Title: Gallus gallus TCEA2 (Transcription elongation factor) [A0A1L1RRP6]

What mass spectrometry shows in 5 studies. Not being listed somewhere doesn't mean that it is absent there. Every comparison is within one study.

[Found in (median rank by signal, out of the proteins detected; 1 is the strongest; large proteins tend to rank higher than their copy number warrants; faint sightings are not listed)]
brain | no. 1800 of 6300 (1 study)
midbrain | no. 2600 of 5800 (1 study)
DT40 cells | no. 2600 of 5100 (2 studies, 1900 to 3300)
chondrogenic micromass culture | no. 3000 of 5900 (1 study)

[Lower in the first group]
chondrogenic micromass cultures from chicken embryonic limb bud chondroprogenitor cells; day 15 vs day 1 of chondrogenic culture: quantified only in Day 1 (n=3)
chondrogenic micromass cultures from chicken embryonic limb bud chondroprogenitor cells; day 6 vs day 1 of chondrogenic culture: 1.7-fold (n=3)